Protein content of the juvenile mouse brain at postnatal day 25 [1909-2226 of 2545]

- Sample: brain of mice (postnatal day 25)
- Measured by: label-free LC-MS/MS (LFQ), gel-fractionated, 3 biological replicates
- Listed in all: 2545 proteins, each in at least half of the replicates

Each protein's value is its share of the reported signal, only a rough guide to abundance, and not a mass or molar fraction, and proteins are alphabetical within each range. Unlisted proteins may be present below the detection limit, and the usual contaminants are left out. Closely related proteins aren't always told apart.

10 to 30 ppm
gene_name	accession
Aacs	Q9D2R0
Abca7	Q91V24
Abcc8	B2RUS7
Abcd2	Q61285
Abcg2	Q7TMS5
Abraxas2	Q3TCJ1
Acp2	P24638
Acss2	Q9QXG4
Actr10	Q9QZB7
Adcyap1r1	P70205
Adgrl2	Q8JZZ7
Adk	P55264
Adrm1	Q9JKV1
Adss2	P46664
Agfg2	Q80WC7
Ahnak2	E9PYB0
Akap1	O08715
Akap10	O88845
Akr7a2	Q8CG76
Alad	P10518
Ankh	Q9JHZ2
Anln	Q8K298
Anp32a/Anp32c	O35381
Ap3s1	Q9DCR2
Apc	Q61315
Apex1	P28352
Api5	O35841
Appl2	Q8K3G9
Araf	P04627
Arfip2	Q8K221
Arhgap26	Q6ZQ82
Arid1a	A2BH40
Arvcf	P98203
Aspscr1	Q8VBT9
Atg5	Q99J83
Atp5mg	Q9CPQ8
Atp6ap2	Q9CYN9
Atxn10	P28658
Atxn2l	Q7TQH0
Bckdha	P50136
Bltp1	A2AAE1
Btbd17	Q9DB72
Calb2	Q08331
Camsap2	Q8C1B1
Caprin1	Q60865
Carmil2	Q3V3V9
Cars2	Q8BYM8
Cavin1	O54724
Cc2d1a	Q8K1A6
Ccdc136	Q3TVA9
Ccdc6	D3YZP9
Cd34	Q64314
Cdh10	P70408
Cds1	P98191
Cfl2	P45591
Chm	Q9QXG2
Chmp4b	Q9D8B3
Chmp5	Q9D7S9
Chmp6	P0C0A3
Chrm3	Q9ERZ3
Clmn	Q8C5W0
Clpp	O88696
Cluh	Q5SW19
Cnn3	Q9DAW9
Cox6b1	P56391
Cplx1	P63040
Cr1l	Q64735
Cracd	Q5PR69
Crybb1	Q9WVJ5
Csmd1	Q923L3
Cx3cl1	O35188
Cyp51a1	Q8K0C4
Dad1	P61804
Dag1	Q62165
Dcc	P70211
Ddhd1	Q80YA3
Ddx17	Q501J6
Ddx19a	Q61655
Ddx5	Q61656
Dgkg	Q91WG7
Dhodh	O35435
Dhx9	O70133
Diras1	Q91Z61
Dmwd	Q08274
Dnaja1	P63037
Dnajb11	Q99KV1
Dnajb2	Q9QYI5
Dnajb4	Q9D832
Dock1	Q8BUR4
Dock7	Q8R1A4
Ech1	O35459
Ecpas	Q6PDI5
Ecsit	Q9QZH6
Eef1b	O70251
Ehd4	Q9EQP2
Eif2s2	Q99L45
Eif3j1/Eif3j2	Q3UGC7
Eif5b	Q05D44
Enpep	P16406
Epg5	Q80TA9
Ephb3	P54754
Eps15	P42567
Erbb4	Q61527
Erlin2	Q8BFZ9
Ero1a	Q8R180
Erp29	P57759
Evl	P70429
Fahd2a	Q3TC72
Fam171b	Q14CH0
Fam234b	Q8BYI8
Fbxo2	Q80UW2
Fbxo41	Q6NS60
Fkbp15	Q6P9Q6
Frrs1l	B1AXV0
Fsd1l	Q8BYN5
Fubp1	Q91WJ8
Gabra4	Q9D6F4
Gde1	Q9JL56
Get3	O54984
Glb1	P23780
Gng3	P63216
Gpt2	Q8BGT5
Grb2	Q60631
Grik3	B1AS29
Gucy1a1	Q9ERL9
Hdgf	P51859
Hectd1	Q69ZR2
Herc1	E9PZP8
Hint2	Q9D0S9
Hmgn5	Q9JL35
Hnrnpa1	P49312
Hsd17b11	Q9EQ06
Hsd17b8	P50171
Hspa13	Q8BM72
Ica1	P97411
Irgq	Q8VIM9
Islr2	Q5RKR3
Ist1	Q9CX00
Itgam	P05555
Itm2b	O89051
Katnb1	Q8BG40
Kcna4	Q61423
Kcnc3	Q63959
Khdrbs1	Q60749
Kif1b	Q60575
Kif3a	P28741
Kif3b	Q61771
Kif5a	P33175
Kifap3	P70188
Kpna4	O35343
Lamb1	P02469
Lcmt1	A0A0U1RNF2
Lpcat4	Q6NVG1
Lrrc4c	Q8C031
Lrrc59	Q922Q8
Lysmd2	Q9D7V2
Man2c1	Q91W89
Mars2	Q499X9
Mat2a	Q3THS6
Mblac2	Q8BL86
Mcam	Q8R2Y2
Megf9	Q8BH27
Mgrn1	Q9D074
Micos10	Q7TNS2
Mif	P34884
Mipep	A6H611
Mlec	Q6ZQI3
Mlycd	Q99J39
Mpc1	P63030
Mpdu1	Q9R0Q9
Mrpl12	Q9DB15
Mrps27	Q8BK72
Mtmr2	Q9Z2D1
Mtmr7	Q9Z2C9
Mtres1	Q9CQF4
Myo6	Q64331
Naa15	Q80UM3
Ndufb3	Q9CQZ6
Necab2	Q91ZP9
Nedd4l	Q8CFI0
Nid1	P10493
Nipsnap3b	Q9CQE1
Npm1	Q61937
Nrbp1	Q99J45
Nup160	Q9Z0W3
Nup98	Q6PFD9
Ociad2	Q9D8W7
Pcdh17	E9PXF0
Pcsk1n	Q9QXV0
Pdk1	Q8BFP9
Pds5b	Q4VA53
Pfas	Q5SUR0
Pikfyve	Q9Z1T6
Pkp4	Q68FH0
Pllp	Q9DCU2
Plppr2	Q8VCY8
Pmpcb	Q9CXT8
Ppib	P24369
Ppm1f	Q8CGA0
Ppp1r1a	Q9ERT9
Ppp1r9b	Q6R891
Ppp2ca	P63330
Ppp2r5b	Q6PD28
Ppp2r5c	Q60996
Praf2	Q9JIG8
Preb	Q9WUQ2
Prkaa2	Q8BRK8
Prkar1b	P12849
Prmt1	Q9JIF0
Prmt8	Q6PAK3
Prpf8	Q99PV0
Prxl2b	Q9DB60
Psma7/Psma8	Q9Z2U0
Psmc6	P62334
Psmd4	O35226
Ptgr2	Q8VDQ1
Ptgs1	P22437
Ptk7	Q8BKG3
Ptms	Q9D0J8
Ptpa	P58389
Ptpre	P49446
Ptprf	A2A8L5
Ptprn	Q60673
Pura	P42669
Pycr3	Q9DCC4
Q8C3W1	Q8C3W1
Qrsl1	Q9CZN8
Rab15	Q8K386
Rab23	P35288
Rabgap1l	A6H6A9
Ranbp9	P69566
Rars2	Q3U186
Rb1cc1	Q9ESK9
Rbbp4	Q60972
Reps1	O54916
Retreg2	Q6NS82
Ric8a	Q3TIR3
Rida	P52760
Rin1	Q921Q7
Rnf14	Q9JI90
Rnh1	Q91VI7
RO60	O08848
Rpl4	Q9D8E6
Rps14	P62264
Rps7	P62082
Sardh	Q99LB7
Sbds	P70122
Scfd1	Q8BRF7
Scn8a	Q9WTU3
Sec14l2	Q99J08
Serinc1	Q9QZI8
Serpinb6	Q60854
Sestd1	Q80UK0
Sgta	Q8BJU0
Sh3gl1	Q62419
Sh3glb1	Q9JK48
Sh3kbp1	Q8R550
Shroom2	A2ALU4
Sirt5	Q8K2C6
Skp1	Q9WTX5
Slc16a2	O70324
Slc22a17	Q9D9E0
Slc23a2	Q9EPR4
Slc25a27	Q9D6D0
Slc25a51	Q5HZI9
Slc29a2	Q61672
Slc30a9	Q5IRJ6
Slc35f1	Q8BGK5
Slc9a7	Q8BLV3
Slitrk5	Q810B7
Smarca2	Q6DIC0
Snx3	O70492
Sphkap	Q6NSW3
Spr	Q64105
Stk24	Q99KH8
Synpo	Q8CC35
Tacc1	Q6Y685
Tamm41	Q3TUH1
Tars3	Q8BLY2
Tbc1d10b	Q8BHL3
Tbc1d9b	Q5SVR0
Tcerg1	Q8CGF7
Tenm1	Q9WTS4
Tenm3	Q9WTS6
Tlcd1	Q99JT6
Tmem11	Q8BK08
Tmem132b	F7BAB2
Tmem256	Q5F285
Tmod2	Q9JKK7
Tmt1a	Q8C6B0
Tns1	E9Q0S6
Tomm34	Q9CYG7
Tpbg	Q9Z0L0
Tpd52l2	Q9CYZ2
Tprg1l	Q9DBS2
Trappc12	Q8K2L8
Trrap	Q80YV3
Tsg101	Q61187
Ttc19	Q8CC21
Ttc39c	Q8VE09
Uba5	Q8VE47
Ube2z	Q3UE37
Ube4b	Q9ES00
Uqcr10	Q8R1I1
Usp19	Q3UJD6
Usp47	Q8BY87
Vac14	Q80WQ2
Vars2	Q3U2A8
Vgf	Q0VGU4
Vps29	Q9QZ88
Vps36	Q91XD6
Vps4a	Q8VEJ9
Washc2	Q6PGL7
Washc5	Q8C2E7
Wbp2	P97765
Wdr11	Q8K1X1
Xpnpep3	B7ZMP1
Zc2hc1a	Q8BJH1